**PWWP2A – PWWP domain-containing protein, Gallus gallus**

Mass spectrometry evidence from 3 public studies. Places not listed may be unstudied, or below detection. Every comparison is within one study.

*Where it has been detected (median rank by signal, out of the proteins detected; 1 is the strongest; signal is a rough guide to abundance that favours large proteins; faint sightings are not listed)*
  chondrogenic micromass culture — #3300 of 5900 (1 study)
  midbrain — #3800 of 5800 (1 study)

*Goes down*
  day 15 vs day 1 of chondrogenic culture — chondrogenic micromass cultures from chicken embryonic limb bud chondroprogenitor cells — quantified only in Day 1 (n=3)

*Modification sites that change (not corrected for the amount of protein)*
  S112 phosphorylation (A0A1D5PHW2): 4 h incubation at 37.8 °C vs diapause — chicken embryos (blastoderm) — 1.3x higher (n=3)